TG 20:2_22:6_22:6

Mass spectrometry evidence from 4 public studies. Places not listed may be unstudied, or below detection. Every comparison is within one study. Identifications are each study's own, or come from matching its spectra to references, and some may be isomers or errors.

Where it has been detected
* skeletal muscle (Danio rerio) | 1 study
* retina (Mus musculus) | 1 study
* liver (Mus musculus) | 1 study
* liver tumor (Mus musculus) | 1 study

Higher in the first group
* pansteatitis vs healthy, in males — adipose tissue of wild-caught male Mozambique tilapia from Loskop Dam — 2.1-fold (n=9)